**Retinol dehydrogenase 12 (RDH12), Homo sapiens**

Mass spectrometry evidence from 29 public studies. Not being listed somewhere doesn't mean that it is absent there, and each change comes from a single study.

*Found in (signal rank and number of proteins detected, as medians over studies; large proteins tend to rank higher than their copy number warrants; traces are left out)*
- organotypic epidermis | #430 of 6700 (1 study)
- retina | #440 of 4100 (2 studies, 250 to 630)
- skin organoid epidermis | #880 of 7100 (1 study)
- epidermis | #580 of 1900 (3 studies, 540 to 630)
- stratum corneum | #860 of 3500 (1 study)
- skin | #1200 of 3400 (5 studies, 660 to 2700)
- esophagus | #1600 of 3900 (2 studies, 1200 to 2000)
- prostate | #1400 of 2500 (1 study)
- melanoma | #2400 of 6100 (2 studies, 2300 to 2500)
- SK-BR-3 cells | #1800 of 3200 (1 study)
- kidney tubulointerstitium | #3100 of 6800 (1 study)
- epidermis of skin equivalent | #2400 of 3700 (1 study)
- Purkinje cells | #2300 of 3400 (1 study)
- kidney tubules | #3100 of 5000 (1 study)
- kidney | #3200 of 5400 (2 studies, 2600 to 3900)
- head and neck squamous cell carcinoma tumor | #4600 of 9200 (1 study)
- kidney cortex | #3900 of 6200 (1 study)
- LNCaP cells | #5300 of 8800 (1 study)
- TT cells | #5500 of 8100 (1 study)

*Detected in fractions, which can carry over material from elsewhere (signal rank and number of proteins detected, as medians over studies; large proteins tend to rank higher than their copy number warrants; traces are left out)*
- retina, RIPA buffer extract | #840 of 4600 (1 study)